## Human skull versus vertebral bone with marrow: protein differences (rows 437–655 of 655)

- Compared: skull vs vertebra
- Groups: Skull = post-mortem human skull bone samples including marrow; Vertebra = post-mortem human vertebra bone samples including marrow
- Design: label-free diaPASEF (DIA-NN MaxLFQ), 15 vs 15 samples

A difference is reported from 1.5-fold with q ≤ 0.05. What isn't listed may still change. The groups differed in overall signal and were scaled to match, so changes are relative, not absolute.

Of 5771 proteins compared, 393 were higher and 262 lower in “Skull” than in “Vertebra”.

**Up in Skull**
symbol,fold,consistent_replicates
PLEC,1.8x,14/15
ITGA7,1.8x,14/15
SLC4A1,1.8x,14/15
EHD2,1.8x,13/15
SFXN3,1.8x,15/15
CLEC3B,1.8x,13/15
SLC14A1,1.8x,12/14
METTL5,1.8x,14/14
GLRX5,1.8x,12/14
SLC25A37,1.8x,8/9
PRDX2,1.8x,14/15
DSP,1.8x,13/15
CNTNAP1,1.8x,12/13
STXBP5,1.8x,14/15
ALDH1A2,1.8x,15/15
ZFYVE19,1.8x,8/9
WDR87,1.8x,11/15
CALD1,1.8x,13/15
MYH10,1.8x,13/15
CRK,1.8x,14/15
CLU,1.8x,12/15
SPG11,1.8x,13/15
AEBP1,1.8x,15/15
SERPINH1,1.8x,11/15
PRTFDC1,1.8x,12/12
SPTA1,1.8x,13/15
C4BPA,1.8x,12/15
SLC25A4,1.8x,11/15
POLR3A,1.8x,4/4
GNG12,1.8x,15/15
DPYSL2,1.8x,11/15
LAMC1,1.8x,15/15
MYO1D,1.8x,15/15
KANK3,1.8x,8/9
S100A13,1.8x,15/15
TAF4,1.8x,10/10
FAM98A,1.8x,10/10
NDUFB5,1.8x,13/14
ENG,1.8x,13/14
IGKV1-17,1.7x,13/14
ENO2,1.7x,13/15
ALMS1,1.7x,14/15
DNAJB6,1.7x,14/15
ARL4A,1.7x,6/6
MCAM,1.7x,14/15
EML1,1.7x,15/15
ATRN,1.7x,12/13
ODF2,1.7x,9/10
APP,1.7x,13/15
THOC7,1.7x,7/8
ADGRE3,1.7x,7/7
MPRIP,1.7x,15/15
C8A,1.7x,12/15
APOE,1.7x,14/15
SLC25A18/SLC25A22,1.7x,9/10
AUH,1.7x,8/10
BCAM,1.7x,15/15
PGLYRP2,1.7x,13/15
SHPK,1.7x,7/8
AHCYL2,1.7x,7/8
HSPA12A,1.7x,13/14
CAMSAP3,1.7x,10/11
LIN7C,1.7x,15/15
CDK4,1.7x,5/5
ENPEP,1.7x,14/15
PLXDC2,1.7x,13/15
RBCK1,1.7x,8/8
FGG,1.7x,11/15
PON3,1.7x,12/13
CD109,1.7x,13/15
PLS3,1.7x,14/15
ASS1,1.7x,12/15
ANK1,1.7x,12/15
TELO2,1.7x,10/10
MYO9A,1.7x,13/14
HBZ,1.7x,10/13
FBLN1,1.7x,11/15
CAPN2,1.7x,13/15
DYNLL1,1.7x,13/15
SERPINC1,1.6x,13/15
BLTP2,1.6x,14/15
ADAM15,1.6x,9/9
TAGLN,1.6x,12/15
SERPIND1,1.6x,15/15
MBD1,1.6x,6/7
NDUFB8,1.6x,15/15
DNAJC2,1.6x,15/15
TMED3,1.6x,11/12
ACADSB,1.6x,13/13
C5,1.6x,12/15
CDH5,1.6x,12/14
FMNL3,1.6x,7/8
ATAD2B,1.6x,5/6
CPN1,1.6x,13/15
RRAS2,1.6x,9/12
LPA,1.6x,11/11
CAMK2B/CAMK2G,1.6x,11/12
MRPL50,1.6x,10/10
F13A1,1.6x,14/15
MRPL27,1.6x,11/11
ECM1,1.6x,15/15
SERPINF2,1.6x,14/15
SPTB,1.6x,13/15
SPCS2,1.6x,14/14
COL6A2,1.6x,11/15
IGHV5-51,1.6x,14/15
GOLIM4,1.6x,14/15
ALCAM,1.6x,15/15
PCYOX1,1.6x,14/15
FCSK,1.6x,7/8
PIP4P2,1.6x,7/7
TMBIM1,1.6x,14/15
SPATA20,1.6x,9/10
ERC1,1.6x,13/14
IQGAP3,1.6x,9/10
CRTAP,1.6x,14/15
CARM1,1.6x,15/15
TJP1,1.6x,11/15
NID2,1.6x,11/15
SP140L,1.6x,10/12
ALDH1L2,1.6x,11/13
IGFALS,1.6x,13/15
DHTKD1,1.6x,11/12
CHST14,1.6x,14/15
ARIH2,1.6x,8/9
BPNT2,1.6x,12/15
TFCP2,1.6x,10/12
COL18A1,1.6x,12/15
ALAD,1.6x,13/15
MAX,1.6x,9/9
CFH,1.6x,11/15
TMEM11,1.6x,10/12
ISYNA1,1.6x,14/15
RFTN1,1.6x,15/15
IBA57,1.5x,14/14
INTS1,1.5x,13/15
PCYT2,1.5x,9/11
DDX24,1.5x,10/10
ATAD3B/ATAD3A,1.5x,15/15
AMACR,1.5x,5/5
C2,1.5x,12/15
GNA15,1.5x,9/10
PRNP,1.5x,12/14
GLS,1.5x,15/15
TRPV2,1.5x,8/9
RBM26,1.5x,7/7
PRKCA,1.5x,11/14
RRS1,1.5x,11/13
NOL9,1.5x,7/8
TXNRD2,1.5x,13/14
PTGS1,1.5x,14/14
NDRG2,1.5x,14/15
SEPTIN8,1.5x,14/15
TSC22D1,1.5x,7/8
C3,1.5x,12/15
ALDH5A1,1.5x,14/15
ERLEC1,1.5x,14/14
SP3,1.5x,6/7
YOD1,1.5x,12/15
FUT8,1.5x,15/15
MRPS26,1.5x,12/13
FERMT2,1.5x,13/15
LEMD2,1.5x,15/15
NQO1,1.5x,11/12
ADD2,1.5x,13/15
LACTB,1.5x,12/14
HDHD5,1.5x,11/13
MEPCE,1.5x,9/9
GALNT6,1.5x,8/8
DDX41,1.5x,12/12
BCL7C,1.5x,8/9
ALDH6A1,1.5x,14/15

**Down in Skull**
gene,fold,consistent_replicates
DLG2,1.6x,14/15
BCCIP,1.6x,10/11
SF3B4,1.6x,12/14
MICAL1,1.6x,12/15
H2BC5,1.6x,11/15
BID,1.6x,14/15
LAMP2,1.6x,13/15
KSR1,1.6x,13/14
APEX1,1.6x,15/15
FGD4,1.6x,10/10
SRGN,1.6x,11/13
ADSS2,1.6x,12/15
SMAD2,1.6x,13/14
HNRNPD,1.6x,14/15
BCL10,1.6x,9/9
HBM,1.6x,15/15
DCTD,1.6x,14/14
MARK3,1.6x,15/15
PCBP3/PCBP1/PCBP2,1.6x,13/15
SCLY,1.6x,15/15
HNRNPA1,1.6x,14/15
DUT,1.5x,14/15
LCP1,1.5x,15/15
ARHGAP9,1.5x,11/13
GRK2,1.5x,11/12
SSU72,1.5x,10/11
ARL11,1.5x,6/6
H1-4/H1-3/H1-2,1.5x,13/15
NASP,1.5x,12/15
IL18,1.5x,12/13
RHOA,1.5x,14/15
CYCS,1.5x,13/15
MDC1,1.5x,9/9
METTL16,1.5x,11/12
RAD21,1.5x,13/14
CALR,1.5x,15/15
INTS14,1.5x,6/7
ARHGEF6,1.5x,15/15
GINS4,1.5x,5/5
MYL6,1.5x,15/15
PPBP,1.5x,12/15
ZPR1,1.5x,15/15
PYCARD,1.5x,13/15
CAB39,1.5x,15/15
LPCAT2,1.5x,13/15
RBMXL1,1.5x,11/14
BCHE,1.5x,9/11